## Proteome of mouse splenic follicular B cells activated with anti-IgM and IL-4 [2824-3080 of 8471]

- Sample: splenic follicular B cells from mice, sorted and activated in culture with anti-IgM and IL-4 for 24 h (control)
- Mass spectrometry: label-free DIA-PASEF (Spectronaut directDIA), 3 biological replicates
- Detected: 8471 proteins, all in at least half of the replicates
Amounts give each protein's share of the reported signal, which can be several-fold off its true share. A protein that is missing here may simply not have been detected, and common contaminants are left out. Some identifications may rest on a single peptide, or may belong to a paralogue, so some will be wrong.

| rank | gene name | description | abundance (ppm) |
| --- | --- | --- | --- |
| 2824 | Kmt2d | Histone-lysine N-methyltransferase 2D | 51 |
| 2825 | Raf1 | RAF proto-oncogene serine/threonine-protein kinase | 51 |
| 2826 | Clptm1l | Lipid scramblase CLPTM1L | 51 |
| 2827 | Spen | Msx2-interacting protein | 51 |
| 2828 | Sdr39u1 | Epimerase family protein SDR39U1 | 51 |
| 2829 | Gltp | Glycolipid transfer protein | 51 |
| 2830 | Znf668 | Zinc finger protein 668 | 51 |
| 2831 | Helb | DNA helicase B | 51 |
| 2832 | Mre11 | Double-strand break repair protein MRE11 | 51 |
| 2833 | Sphk2 | Sphingosine kinase 2 | 51 |
| 2834 | Aldoc | Fructose-bisphosphate aldolase C | 51 |
| 2835 | Golga3 | Golgin subfamily A member 3 | 51 |
| 2836 | Hdac3 | Histone deacetylase 3 | 51 |
| 2837 | Rnmt | mRNA cap guanine-N(7) methyltransferase | 51 |
| 2838 | Qrsl1 | Glutamyl-tRNA(Gln) amidotransferase subunit A, mitochondrial | 51 |
| 2839 | Klhdc4 | Kelch domain-containing protein 4 | 51 |
| 2840 | Lman1 | Protein ERGIC-53 | 51 |
| 2841 | Tfeb | Transcription factor EB | 51 |
| 2842 | Xylt1 | Xylosyltransferase 1 | 51 |
| 2843 | Kpna1 | Importin subunit alpha-5 | 51 |
| 2844 | Fcf1 | rRNA-processing protein FCF1 homolog | 50 |
| 2845 | Pi4k2a | Phosphatidylinositol 4-kinase type 2-alpha | 50 |
| 2846 | Prpf39 | Pre-mRNA-processing factor 39 | 50 |
| 2847 | Smc2 | Structural maintenance of chromosomes protein 2 | 50 |
| 2848 | Txlna | Alpha-taxilin | 50 |
| 2849 | Tra2a | Transformer-2 protein homolog alpha | 50 |
| 2850 | Scaf11 | E9SR-related CTD-associated factor 11 | 50 |
| 2851 | Cdk4 | Cyclin-dependent kinase 4 | 50 |
| 2852 | Pgrmc1 | Membrane-associated progesterone receptor component 1 | 50 |
| 2853 | Ranbp9 | Ran-binding protein 9 | 50 |
| 2854 | Atg2b | Autophagy-related protein 2 homolog B | 50 |
| 2855 | Tmem168 | Transmembrane protein 168 | 50 |
| 2856 | Map2k3 | Dual specificity mitogen-activated protein kinase kinase 3 | 50 |
| 2857 | Mrpl21 | Large ribosomal subunit protein bL21m | 50 |
| 2858 | Cog3 | Conserved oligomeric Golgi complex subunit 3 | 50 |
| 2859 | Braf | Serine/threonine-protein kinase B-raf | 50 |
| 2860 | Ndufb5 | NADH dehydrogenase [ubiquinone] 1 beta subcomplex subunit 5, mitochondrial | 50 |
| 2861 | Rrp1b | Ribosomal RNA processing protein 1 homolog B | 50 |
| 2862 | Scfd2 | Sec1 family domain-containing protein 2 | 50 |
| 2863 | Kdm5a | Lysine-specific demethylase 5A | 50 |
| 2864 | Clip1 | CAP-Gly domain-containing linker protein 1 | 50 |
| 2865 | Spr | Sepiapterin reductase | 50 |
| 2866 | Gyg1 | Glycogenin-1 | 50 |
| 2867 | Aarsd1 | Alanyl-tRNA editing protein Aarsd1 | 50 |
| 2868 | Dhrs4 | Dehydrogenase/reductase SDR family member 4 | 50 |
| 2869 | Rps6ka1 | Ribosomal protein S6 kinase alpha-1 | 50 |
| 2870 | Rcor1 | REST corepressor 1 | 50 |
| 2871 | Abhd6 | Monoacylglycerol lipase ABHD6 | 50 |
| 2872 | Pou2f1 | POU domain, class 2, transcription factor 1 | 50 |
| 2873 | P01671 | Ig kappa chain V-III region PC 7175 | 50 |
| 2874 | Trappc10 | Trafficking protein particle complex subunit 10 | 50 |
| 2875 | Hmbs | Porphobilinogen deaminase | 49 |
| 2876 | Wdr11 | WD repeat-containing protein 11 | 49 |
| 2877 | Angel2 | Protein angel homolog 2 | 49 |
| 2878 | Xrcc1 | DNA repair protein XRCC1 | 49 |
| 2879 | Prr14 | Proline-rich protein 14 | 49 |
| 2880 | Ddx55 | ATP-dependent RNA helicase DDX55 | 49 |
| 2881 | Daxx | Death domain-associated protein 6 | 49 |
| 2882 | Dennd4c | DENN domain-containing protein 4C | 49 |
| 2883 | Ctu2 | Cytoplasmic tRNA 2-thiolation protein 2 | 49 |
| 2884 | Cdt1 | DNA replication factor Cdt1 | 49 |
| 2885 | Abhd11 | sn-1-specific diacylglycerol lipase ABHD11 | 49 |
| 2886 | Hgs | Hepatocyte growth factor-regulated tyrosine kinase substrate | 49 |
| 2887 | Arfip1 | Arfaptin-1 | 49 |
| 2888 | Pld4 | 5'-3' exonuclease PLD4 | 49 |
| 2889 | Rif1 | Telomere-associated protein RIF1 | 49 |
| 2890 | Scyl3 | Protein-associating with the carboxyl-terminal domain of ezrin | 49 |
| 2891 | Trim56 | E3 ubiquitin-protein ligase TRIM56 | 49 |
| 2892 | Cib1 | Calcium and integrin-binding protein 1 | 49 |
| 2893 | Agl | A0A0G2Glycogen debranching enzyme | 49 |
| 2894 | Plbd1 | Phospholipase B-like 1 | 49 |
| 2895 | Mrpl44 | Large ribosomal subunit protein mL44 | 49 |
| 2896 | Slirp | SRA stem-loop-interacting RNA-binding protein, mitochondrial | 49 |
| 2897 | Ccnk | Cyclin-K | 49 |
| 2898 | Cers2 | Ceramide synthase 2 | 49 |
| 2899 | Tyk2 | Non-receptor tyrosine-protein kinase TYK2 | 49 |
| 2900 | Abraxas2 | BRISC complex subunit Abraxas 2 | 49 |
| 2901 | Nr3c1 | Glucocorticoid receptor | 49 |
| 2902 | Bzw2 | eIF5-mimic protein 1 | 49 |
| 2903 | Recql | ATP-dependent DNA helicase Q1 | 48 |
| 2904 | Rabggta | Geranylgeranyl transferase type-2 subunit alpha | 48 |
| 2905 | Brd1 | Bromodomain-containing protein 1 | 48 |
| 2906 | Atp6v0a2 | V-type proton ATPase 116 kDa subunit a 2 | 48 |
| 2907 | Cert1 | Ceramide transfer protein | 48 |
| 2908 | Osbpl2 | Oxysterol-binding protein-related protein 2 | 48 |
| 2909 | Rp2 | Protein XRP2 | 48 |
| 2910 | Ylpm1 | YLP motif-containing protein 1 | 48 |
| 2911 | Spag7 | Sperm-associated antigen 7 | 48 |
| 2912 | Ring1 | E3 ubiquitin-protein ligase RING1 | 48 |
| 2913 | Sfxn2 | Sideroflexin-2 | 48 |
| 2914 | Rbbp6 | E3 ubiquitin-protein ligase RBBP6 | 48 |
| 2915 | Htatsf1 | 17S U2 SnRNP complex component HTATSF1 | 48 |
| 2916 | Tle1 | Transducin-like enhancer protein 1 | 48 |
| 2917 | Pdpr | Pyruvate dehydrogenase phosphatase regulatory subunit, mitochondrial | 48 |
| 2918 | Hsdl2 | Hydroxysteroid dehydrogenase-like protein 2 | 48 |
| 2919 | Mrps2 | Small ribosomal subunit protein uS2m | 48 |
| 2920 | Spin1 | Spindlin-1 | 48 |
| 2921 | Sap130 | Histone deacetylase complex subunit SAP130 | 48 |
| 2922 | Alg5 | Dolichyl-phosphate beta-glucosyltransferase | 48 |
| 2923 | Ezh1 | Histone-lysine N-methyltransferase EZH1 | 48 |
| 2924 | Rabgef1 | Rab5 GDP/GTP exchange factor | 48 |
| 2925 | Mapk14 | Mitogen-activated protein kinase 14 | 48 |
| 2926 | Rbx1 | E3 ubiquitin-protein ligase RBX1 | 48 |
| 2927 | Pan3 | PAN2-PAN3 deadenylation complex subunit Pan3 | 48 |
| 2928 | Dennd5b | DENN domain-containing protein 5B | 48 |
| 2929 | Cops8 | COP9 signalosome complex subunit 8 | 48 |
| 2930 | Arrb1 | Beta-arrestin-1 | 48 |
| 2931 | Top3b | DNA topoisomerase 3-beta-1 | 48 |
| 2932 | Tbc1d31 | TBC1 domain family member 31 | 48 |
| 2933 | Cdk13 | Cyclin-dependent kinase 13 | 48 |
| 2934 | Ccnh | Cyclin-H | 48 |
| 2935 | Ssbp1 | Single-stranded DNA-binding protein, mitochondrial | 48 |
| 2936 | Taf2 | Transcription initiation factor TFIID subunit 2 | 47 |
| 2937 | Senp3 | Sentrin-specific protease 3 | 47 |
| 2938 | Ankrd17 | Ankyrin repeat domain-containing protein 17 | 47 |
| 2939 | Tsg101 | Tumor susceptibility gene 101 protein | 47 |
| 2940 | Cntrl | Centriolin | 47 |
| 2941 | Stard4 | StAR-related lipid transfer protein 4 | 47 |
| 2942 | Tor3a | Torsin-3A | 47 |
| 2943 | Myo1d | Unconventional myosin-Id | 47 |
| 2944 | Wdr55 | WD repeat-containing protein 55 | 47 |
| 2945 | Mak16 | Protein MAK16 homolog | 47 |
| 2946 | Pus10 | tRNA pseudouridine synthase Pus10 | 47 |
| 2947 | Znf592 | Zinc finger protein 592 | 47 |
| 2948 | Gnl3l | Guanine nucleotide-binding protein-like 3-like protein | 47 |
| 2949 | Ppil2 | RING-type E3 ubiquitin-protein ligase PPIL2 | 47 |
| 2950 | Mad1l1 | Mitotic spindle assembly checkpoint protein MAD1 | 47 |
| 2951 | Ndufa11 | NADH dehydrogenase [ubiquinone] 1 alpha subcomplex subunit 11 | 47 |
| 2952 | Chlsn | Cholesin | 47 |
| 2953 | Srcap | A0A087Snf2-related CREBBP activator protein | 47 |
| 2954 | Ccnl2 | Cyclin-L2 | 47 |
| 2955 | Rasa2 | Ras GTPase-activating protein 2 | 47 |
| 2956 | Rgs14 | Regulator of G-protein signaling 14 | 47 |
| 2957 | C3 | Complement C3 | 47 |
| 2958 | Rpap3 | RNA polymerase II-associated protein 3 | 47 |
| 2959 | Plekho2 | Pleckstrin homology domain-containing family O member 2 | 46 |
| 2960 | Atf7ip | Activating transcription factor 7-interacting protein 1 | 46 |
| 2961 | Echdc1 | Ethylmalonyl-CoA decarboxylase | 46 |
| 2962 | Mipep | Mitochondrial intermediate peptidase | 46 |
| 2963 | Rer1 | Protein RER1 | 46 |
| 2964 | Snrnp27 | U4/U6.U5 small nuclear ribonucleoprotein 27 kDa protein | 46 |
| 2965 | Taok3 | Serine/threonine-protein kinase TAO3 | 46 |
| 2966 | Srek1 | Splicing regulatory glutamine/lysine-rich protein 1 | 46 |
| 2967 | Klc4 | Kinesin light chain 4 | 46 |
| 2968 | Chst3 | Carbohydrate sulfotransferase 3 | 46 |
| 2969 | Tars2 | Threonine--tRNA ligase, mitochondrial | 46 |
| 2970 | Crlf2 | Cytokine receptor-like factor 2 | 46 |
| 2971 | Ankrd28 | Serine/threonine-protein phosphatase 6 regulatory ankyrin repeat subunit A | 46 |
| 2972 | Stk11ip | Serine/threonine-protein kinase 11-interacting protein | 46 |
| 2973 | Kmt2a | Histone-lysine N-methyltransferase 2A | 46 |
| 2974 | Oas1a | 2'-5'-oligoadenylate synthase 1A | 46 |
| 2975 | Pxn | Paxillin | 46 |
| 2976 | Gmeb2 | Glucocorticoid modulatory element-binding protein 2 | 46 |
| 2977 | Slc4a7 | Sodium bicarbonate cotransporter 3 | 46 |
| 2978 | Thap12 | 52 kDa repressor of the inhibitor of the protein kinase | 46 |
| 2979 | Galt | Galactose-1-phosphate uridylyltransferase | 46 |
| 2980 | Arid2 | AT-rich interactive domain-containing protein 2 | 46 |
| 2981 | Gga1 | ADP-ribosylation factor-binding protein GGA1 | 46 |
| 2982 | Dph1 | 2-(3-amino-3-carboxypropyl)histidine synthase subunit 1 | 46 |
| 2983 | Heatr6 | HEAT repeat-containing protein 6 | 46 |
| 2984 | Rhob | Rho-related GTP-binding protein RhoB | 46 |
| 2985 | Khnyn | Protein KHNYN | 46 |
| 2986 | Mettl13 | eEF1A lysine and N-terminal methyltransferase | 46 |
| 2987 | Mrpl11 | Large ribosomal subunit protein uL11m | 46 |
| 2988 | Sh3bp1 | SH3 domain-binding protein 1 | 46 |
| 2989 | Uap1 | UDP-N-acetylhexosamine pyrophosphorylase | 46 |
| 2990 | Ascc2 | Activating signal cointegrator 1 complex subunit 2 | 46 |
| 2991 | Slc44a2 | Choline transporter-like protein 2 | 46 |
| 2992 | Pus7l | Pseudouridylate synthase PUS7L | 46 |
| 2993 | Arhgap27 | Rho GTPase-activating protein 27 | 46 |
| 2994 | Coq5 | 2-methoxy-6-polyprenyl-1,4-benzoquinol methylase, mitochondrial | 46 |
| 2995 | Rbm6 | RNA binding protein | 46 |
| 2996 | Yeats4 | YEATS domain-containing protein 4 | 46 |
| 2997 | Nsmce1 | Non-structural maintenance of chromosomes element 1 homolog | 46 |
| 2998 | Patl1 | Protein PAT1 homolog 1 | 46 |
| 2999 | Eri3 | ERI1 exoribonuclease 3 | 46 |
| 3000 | Rwdd1 | RWD domain-containing protein 1 | 46 |
| 3001 | Glb1 | Beta-galactosidase | 46 |
| 3002 | Trmt61a | tRNA (adenine(58)-N(1))-methyltransferase catalytic subunit TRMT61A | 46 |
| 3003 | Prkab1 | 5'-AMP-activated protein kinase subunit beta-1 | 46 |
| 3004 | Mapk3 | Mitogen-activated protein kinase 3 | 45 |
| 3005 | Itgav | Integrin alpha-V | 45 |
| 3006 | Hddc2 | 5'-deoxynucleotidase HDDC2 | 45 |
| 3007 | Borcs5 | BLOC-1-related complex subunit 5 | 45 |
| 3008 | Dis3l | DIS3-like exonuclease 1 | 45 |
| 3009 | Exoc3 | Exocyst complex component 3 | 45 |
| 3010 | Znf326 | DBIRD complex subunit ZNF326 | 45 |
| 3011 | Nsa2 | Ribosome biogenesis protein NSA2 homolog | 45 |
| 3012 | Atp6ap1 | V-type proton ATPase subunit S1 | 45 |
| 3013 | Akt1 | RAC-alpha serine/threonine-protein kinase | 45 |
| 3014 | Tarbp1 | tRNA (guanosine(18)-2'-O)-methyltransferase TARBP1 | 45 |
| 3015 | Ktn1 | Kinectin | 45 |
| 3016 | Golga5 | Golgin subfamily A member 5 | 45 |
| 3017 | Nab2 | NGFI-A-binding protein 2 | 45 |
| 3018 | Syap1 | Synapse-associated protein 1 | 45 |
| 3019 | Actbl2 | Beta-actin-like protein 2 | 45 |
| 3020 | Naxd | ATP-dependent (S)-NAD(P)H-hydrate dehydratase | 45 |
| 3021 | Ythdf3 | YTH domain-containing family protein 3 | 45 |
| 3022 | B4galt1 | Beta-1,4-galactosyltransferase 1 | 45 |
| 3023 | Zhx2 | Zinc fingers and homeoboxes protein 2 | 45 |
| 3024 | Mrps7 | Small ribosomal subunit protein uS7m | 45 |
| 3025 | Hmgn2 | Non-histone chromosomal protein HMG-17 | 45 |
| 3026 | Rfk | Riboflavin kinase | 45 |
| 3027 | Trappc2 | Trafficking protein particle complex subunit 2 | 45 |
| 3028 | Bod1l | Biorientation of chromosomes in cell division protein 1-like 1 | 45 |
| 3029 | Uqcr11 | Cytochrome b-c1 complex subunit 10 | 45 |
| 3030 | Ube2a | Ubiquitin-conjugating enzyme E2 A | 45 |
| 3031 | Herc2 | E3 ubiquitin-protein ligase HERC2 | 45 |
| 3032 | Taf5l | TAF5-like RNA polymerase II p300/CBP-associated factor-associated factor 65 kDa subunit 5L | 45 |
| 3033 | Polr3b | DNA-directed RNA polymerase III subunit RPC2 | 45 |
| 3034 | Fnbp4 | Formin-binding protein 4 | 45 |
| 3035 | Pin4 | Peptidyl-prolyl cis-trans isomerase NIMA-interacting 4 | 45 |
| 3036 | Ppp2ca | Serine/threonine-protein phosphatase 2A catalytic subunit alpha isoform | 45 |
| 3037 | Gstz1 | Maleylacetoacetate isomerase | 45 |
| 3038 | Dhps | Deoxyhypusine synthase | 45 |
| 3039 | Mrpl13 | Large ribosomal subunit protein uL13m | 45 |
| 3040 | Bphl | Serine hydrolase BPHL | 45 |
| 3041 | Ptges2 | Prostaglandin E synthase 2 | 45 |
| 3042 | Lpcat1 | Lysophosphatidylcholine acyltransferase 1 | 45 |
| 3043 | Ndufs6 | NADH dehydrogenase [ubiquinone] iron-sulfur protein 6, mitochondrial | 45 |
| 3044 | Cd79b | B-cell antigen receptor complex-associated protein beta chain | 45 |
| 3045 | Slfn2 | Schlafen family member 2 | 45 |
| 3046 | Nelfa | Negative elongation factor A | 45 |
| 3047 | Gbp6 | Guanylate-binding protein 6 | 45 |
| 3048 | Isy1 | Pre-mRNA-splicing factor ISY1 homolog | 45 |
| 3049 | Gemin4 | Q3Gem-associated protein 4 | 45 |
| 3050 | Pcbd2 | Pterin-4-alpha-carbinolamine dehydratase 2 | 44 |
| 3051 | Exoc8 | Exocyst complex component 8 | 44 |
| 3052 | Snx8 | Sorting nexin-8 | 44 |
| 3053 | Gnas | Guanine nucleotide-binding protein G(s) subunit alpha isoforms short | 44 |
| 3054 | Arhgef18 | Rho guanine nucleotide exchange factor 18 | 44 |
| 3055 | Mtco1 | Cytochrome c oxidase subunit 1 | 44 |
| 3056 | Cox7a2 | Cytochrome c oxidase subunit 7A2, mitochondrial | 44 |
| 3057 | Tpp1 | Tripeptidyl-peptidase 1 | 44 |
| 3058 | P01644 | Ig kappa chain V-V region HP R16.7 | 44 |
| 3059 | Ppp2r5e | Serine/threonine-protein phosphatase 2A 56 kDa regulatory subunit epsilon isoform | 44 |
| 3060 | Nat2 | Arylamine N-acetyltransferase 2 | 44 |
| 3061 | Dars2 | Aspartate--tRNA ligase, mitochondrial | 44 |
| 3062 | Nkrf | NF-kappa-B-repressing factor | 44 |
| 3063 | Q8C5K5 | Uncharacterized protein CXorf38 homolog | 44 |
| 3064 | Dhx33 | ATP-dependent RNA helicase DHX33 | 44 |
| 3065 | Selenoh | Selenoprotein H | 44 |
| 3066 | Tsc2 | Tuberin | 44 |
| 3067 | Exog | Nuclease EXOG, mitochondrial | 44 |
| 3068 | Mlycd | Malonyl-CoA decarboxylase, mitochondrial | 44 |
| 3069 | Smarcad1 | SWI/SNF-related matrix-associated actin-dependent regulator of chromatin subfamily A containing DEAD/H box 1 | 44 |
| 3070 | Brd3 | Bromodomain-containing protein 3 | 44 |
| 3071 | Ube2e1 | Ubiquitin-conjugating enzyme E2 E1 | 44 |
| 3072 | Psmb5 | Proteasome subunit beta type-5 | 44 |
| 3073 | Cdk5rap2 | CDK5 regulatory subunit-associated protein 2 | 44 |
| 3074 | Ivns1abp | Influenza virus NS1A-binding protein homolog | 44 |
| 3075 | Spout1 | 28S rRNA (uridine-N(3))-methyltransferase | 44 |
| 3076 | Nudt16 | U8 snoRNA-decapping enzyme | 44 |
| 3077 | Scamp2 | Secretory carrier-associated membrane protein 2 | 44 |
| 3078 | Msto1 | Protein misato homolog 1 | 44 |
| 3079 | Chd7 | Chromodomain-helicase-DNA-binding protein 7 | 43 |
| 3080 | Ahr | Aryl hydrocarbon receptor | 43 |